**Mus musculus Nisch Nischarin [Q80TM9] (entries 1 to 167 of 335)**

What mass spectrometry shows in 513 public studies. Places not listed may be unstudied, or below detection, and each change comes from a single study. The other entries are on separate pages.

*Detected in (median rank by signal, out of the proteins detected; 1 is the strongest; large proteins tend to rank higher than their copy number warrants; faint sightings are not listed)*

corpus callosum; #650 of 5100 (2 studies, 440 to 860)
Hoxb8-derived neutrophils; #620 of 3900 (1 study)
lung fibroblasts; #830 of 7100 (1 study)
posterior presomitic mesoderm; #950 of 7400 (1 study)
abscess interface (Mus musculus with Staphylococcus aureus); #540 of 2200 (1 study)
Hoxb8 progenitor cells; #830 of 4800 (1 study)
somites; #1100 of 7500 (1 study)
anterior presomitic mesoderm; #1100 of 7500 (1 study)
podocytes; #1100 of 7400 (1 study)
skin fibroblasts; #1100 of 5400 (1 study)
Y1 cells; #860 of 3400 (1 study)
nucleus pulposus; #990 of 4300 (1 study)
N9 microglia; #1200 of 6300 (1 study)
ML-1 cells; #1300 of 7000 (1 study)
Neuro-2a cells; #1300 of 6900 (3 studies, 1200 to 2000)
blood progenitor cells; #1500 of 8300 (1 study)
γδT17 cells; #1300 of 6100 (1 study)
embryo head; #1400 of 7400 (1 study)
cortical astrocytes; #1400 of 6500 (1 study)
lens fiber cells; #800 of 2300 (1 study)
thalamus; #1600 of 8800 (1 study)
pericytes; #1200 of 5000 (1 study)
lens; #980 of 3100 (2 studies, 820 to 1100)
activated B cells; #1600 of 7800 (2 studies, 1400 to 1800)
Hepa 1-6 cells; #1600 of 7800 (1 study)
glomeruli; #1800 of 9700 (1 study)
head; #1400 of 5800 (1 study)
immortalized macrophages; #1100 of 3400 (2 studies, 750 to 1400)
lymph node T cells; #1600 of 7000 (1 study)
preosteoclasts; #1400 of 5600 (1 study)
Th17 cells; #1500 of 6000 (1 study)
B16 cells; #1500 of 5600 (1 study)
cortical neurons (Mus musculus with West Nile virus); #1400 of 4800 (1 study)
NSC-34 cells; #1600 of 6300 (1 study)
pancreatic islets; #1700 of 7200 (4 studies, 1300 to 2100)
kidney abscess (Mus musculus with Staphylococcus aureus); #930 of 2100 (1 study)
liver endothelial cells; #1300 of 4100 (1 study)
macrophages; #1500 of 5500 (2 studies)
dentate gyrus; #1300 of 3800 (2 studies, 560 to 1900)
naive CD4+ T cells; #1400 of 4500 (1 study)
neocortex; #1500 of 5100 (1 study)
prefrontal cortex; #1600 of 5600 (4 studies, 1100 to 1800)
cancer-associated fibroblasts; #1600 of 5500 (1 study)
kidney medullary cells; #1400 of 4200 (1 study)
embryonic stem cells; #1500 of 5000 (23 studies, middle half 1300 to 2100)
striatum; #1600 of 5400 (8 studies, middle half 1400 to 2200)
spermatocytes; #1800 of 7000 (1 study)
iKras PDAC cells; #1600 of 5100 (1 study)
mIMCD-3 cells; #1600 of 5100 (2 studies, 1200 to 1900)
CLU177 cells; #1400 of 4100 (1 study)
kidney glomerulus; #2100 of 8800 (1 study)
primary neurons; #2100 of 9200 (1 study)
hypothalamus; #1800 of 6200 (6 studies, 1300 to 2400)
embryo; #1700 of 5700 (1 study)
embryonic fibroblasts; #1800 of 6400 (21 studies, middle half 1300 to 2500)
retinal progenitor cells; #1600 of 4700 (1 study)
3T3-L1 adipocytes; #1200 of 3000 (1 study)
lung adenocarcinoma cells; #1700 of 5500 (1 study)
midbrain; #1600 of 5100 (1 study)
lung; #1800 of 5800 (17 studies, middle half 1300 to 2400)
diaphragm; #1900 of 6100 (1 study)
LM3 cells; #1800 of 5800 (1 study)
cerebral cortex; #1800 of 5600 (12 studies, middle half 1500 to 2000)
immortalized bone marrow-derived macrophages; #1600 of 4400 (5 studies, 1200 to 3200)
fibroblasts; #1900 of 6400 (2 studies, 1800 to 2100)
lung tumor; #1800 of 5500 (1 study)
cortical cultures; #1600 of 4200 (1 study)
cortex; #1600 of 4200 (3 studies, 1500 to 2000)
brain; #1800 of 5400 (39 studies, middle half 1300 to 2200)
inhibitory forebrain neurons; #1500 of 3800 (1 study)
bEnd.3 cells; #1800 of 5300 (2 studies, 1700 to 1900)
LLC cells; #1800 of 5500 (1 study)
MutuDC cells; #2000 of 6400 (1 study)
cultured hippocampal neurons; #1700 of 4400 (1 study)
spermatogonia; #2000 of 5900 (2 studies, 1200 to 2700)
primary myoblasts; #1800 of 5000 (2 studies, 1500 to 2100)
Th2 cells; #2200 of 7200 (2 studies, 1700 to 2600)
spinal cord macrophages; #2400 of 8400 (1 study)
medial forebrain bundle; #1000 of 1500 (1 study)
gastruloids; #1800 of 5000 (1 study)
nucleus accumbens; #1000 of 1500 (3 studies, 1000 to 1400)
cortical cultures (Mus musculus with Human alphaherpesvirus 1); #1700 of 4100 (1 study)
tenocytes; #2100 of 6200 (1 study)
Pfa1 embryonic fibroblasts; #1400 of 2800 (1 study)
E0771 cells; #2100 of 6000 (1 study)
hippocampus; #1800 of 4500 (33 studies, middle half 1500 to 2100)
BV-2 cells; #2100 of 6100 (4 studies, 1100 to 2500)
C2C12 myotubes; #1600 of 3700 (4 studies, 1600 to 2000)
ventral tegmental area; #1500 of 3200 (1 study)
C2C12 cells; #2100 of 6100 (2 studies, 2000 to 2200)
cortico-hippocampal neurons; #1700 of 3800 (1 study)
cardiac outflow tract; #2200 of 6200 (1 study)
kidney tubules; #2200 of 6600 (1 study)
Hoxb8-derived macrophages; #2000 of 5100 (2 studies, 1600 to 2300)
Pfa1 cells; #1800 of 4100 (1 study)
sciatic nerve; #2200 of 6400 (5 studies, 950 to 3600)
muscle; #1700 of 3500 (1 study)
visceral adipose tissue; #2200 of 6300 (2 studies, 1500 to 2900)
bone marrow-derived macrophages; #2000 of 5100 (11 studies, middle half 1400 to 2300)
muscle-tendon junction; #1700 of 3400 (1 study)
subcutaneous adipose tissue; #2300 of 6200 (2 studies, 1700 to 2900)
microglia; #2200 of 6000 (9 studies, middle half 1300 to 2600)
osteoclasts; #1700 of 3400 (1 study)
dentate gyrus granule cell layer; #1800 of 3700 (1 study)
pluripotent stem cells; #2400 of 7000 (1 study)
GT1-7 cells; #1800 of 3700 (1 study)
spinal cord stem cell cultures; #2100 of 4900 (1 study)
hippocampal neurons; #2500 of 7300 (2 studies, 2400 to 2600)
B cells; #2300 of 6000 (3 studies, 1300 to 2400)
testis; #2600 of 7800 (4 studies, 2000 to 4900)
liver sinusoidal endothelial cells; #2400 of 6500 (1 study)
AML cells; #2200 of 5600 (1 study)
spleen T cells; #1700 of 3300 (1 study)
epididymal white adipose tissue; #2200 of 5500 (4 studies, 1700 to 2700)
spleen B cells; #2300 of 5900 (2 studies, 2000 to 2600)
spinal cord neural stem cells; #2200 of 5400 (1 study)
IMG microglial cells; #2700 of 7700 (2 studies, 2000 to 3400)
frontal cortex; #2300 of 5400 (2 studies)
cortical thymic epithelial cells; #1700 of 2900 (1 study)
KP-1 cells; #1900 of 3600 (1 study)
olfactory bulb; #1900 of 3600 (3 studies, 1400 to 2500)
skeletal muscle; #2200 of 5200 (4 studies, 2000 to 3900)
AML12 cells; #2400 of 5800 (2 studies, 1500 to 3300)
heart left ventricle; #2200 of 5000 (3 studies, 2100 to 3000)
activated splenocytes; #2200 of 5000 (1 study)
hepatoma cells; #3000 of 8600 (1 study)
cultured microglia; #2700 of 7000 (1 study)
hippocampal CA pyramidal cell layer; #2000 of 3800 (1 study)
spleen; #2600 of 6600 (11 studies, middle half 2200 to 3300)
neural stem cells; #2000 of 4000 (3 studies, 1200 to 2100)
dorsal root ganglion; #2900 of 7900 (3 studies, 1900 to 3900)
subcutaneous white adipose tissue; #2500 of 6100 (3 studies, 2400 to 3700)
pancreatic cancer cells; #2700 of 7100 (1 study)
calvarial osteoblasts; #2300 of 4800 (1 study)
cerebral microvessels; #1600 of 2300 (1 study)
reprogrammed hepatocytes; #2000 of 3800 (1 study)
glomerular endothelial cells; #2100 of 4000 (1 study)
B16-F10 cells; #2800 of 7400 (1 study)
pancreatic epithelial cells; #2400 of 5400 (1 study)
thoracic aorta; #3000 of 7900 (1 study)
cortical neurons; #2500 of 5500 (7 studies, 2000 to 3100)
ovary; #2800 of 6900 (2 studies, 2300 to 3300)
MPC3 cells; #1700 of 2500 (1 study)
peritoneal mast cells; #2300 of 4700 (1 study)
lung neutrophils; #2200 of 4000 (2 studies, 1900 to 2400)
thymus; #3100 of 7900 (2 studies, 2800 to 3400)
J774A.1 cells; #2700 of 5900 (1 study)
gonadal white adipocytes; #3100 of 7600 (1 study)
RAW264.7 cells; #2600 of 5300 (3 studies, 2400 to 3200)
peritoneal exudate cells; #2400 of 4700 (1 study)
preCFU-E bone marrow progenitors; #2400 of 4400 (1 study)
neural retina; #2800 of 6200 (2 studies, 2600 to 3000)
MIN6 cells; #2700 of 5600 (2 studies, 1300 to 4000)
retina; #2500 of 4800 (7 studies, 1200 to 3800)
cerebellum; #2800 of 6300 (6 studies, 1600 to 3600)
brain endothelial cells; #2900 of 6400 (2 studies, 2100 to 3700)
kidney; #2800 of 5900 (16 studies, middle half 2300 to 3200)
NIH-3T3 cells; #2700 of 5700 (5 studies, 1800 to 3600)
embryonic cerebral cortex; #2800 of 6200 (2 studies, 2500 to 3200)
bone marrow-derived dendritic cells; #2100 of 3200 (1 study)
colon epithelial cells; #2900 of 6200 (2 studies, 2100 to 3600)
lymph node fibroblastic reticular cells; #1900 of 2800 (1 study)
fetal liver HSPCs; #2200 of 3800 (1 study)
right ventricle; #2600 of 4900 (3 studies, 2500 to 2800)
glomerulus; #2600 of 5100 (4 studies, 2500 to 3800)
liver; #2800 of 5700 (44 studies, middle half 2300 to 3500)
synovial fluid cells; #2100 of 3100 (1 study)